## CHLRE_02g114600v5 – Peroxiredoxin in Chlamydomonas reinhardtii

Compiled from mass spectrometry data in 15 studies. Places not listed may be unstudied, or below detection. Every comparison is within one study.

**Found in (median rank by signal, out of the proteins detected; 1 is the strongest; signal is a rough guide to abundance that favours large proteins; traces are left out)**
- cultured cells  no. 77 of 2600 (12 studies, middle half 58 to 120)

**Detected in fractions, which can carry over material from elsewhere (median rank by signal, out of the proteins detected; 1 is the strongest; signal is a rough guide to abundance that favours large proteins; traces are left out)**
- cultured cells, membranes  no. 86 of 1800 (1 study)
- cultured cells, thylakoids  no. 120 of 2200 (1 study)
- cilia  no. 110 of 1100 (1 study)
- thylakoids, BN-PAGE gel region  no. 110 of 820 (1 study)